== ARG1 Arginase-1, Bos taurus [Q2KJ64] ==

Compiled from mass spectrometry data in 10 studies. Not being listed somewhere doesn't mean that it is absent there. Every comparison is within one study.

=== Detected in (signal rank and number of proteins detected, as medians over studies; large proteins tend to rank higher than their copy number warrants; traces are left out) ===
liver  #56 of 720 (1 study)
rumen epithelium  #340 of 3000 (1 study)
blood serum  #250 of 400 (1 study)
rumen wall  #330 of 560 (1 study)
cumulus cells  #780 of 2100 (1 study)
embryo  #900 of 1700 (1 study)
soft palate epithelial cells (Bos taurus with Foot-and-mouth disease virus)  #1100 of 2400 (1 study)
sperm  #1400 of 2500 (1 study)
blastocyst  #1300 of 2000 (1 study)
kidney  #3000 of 5200 (1 study)

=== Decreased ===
small extracellular vesicles isolated by ultracentrifugation from foetal bovine serum; heat inactivation after EV depletion vs no heat inactivation: 1.9× (n=3)
small extracellular vesicles isolated by ultracentrifugation from foetal bovine serum; heat inactivation after EV depletion vs heat inactivation before EV depletion: 2.1× (n=3)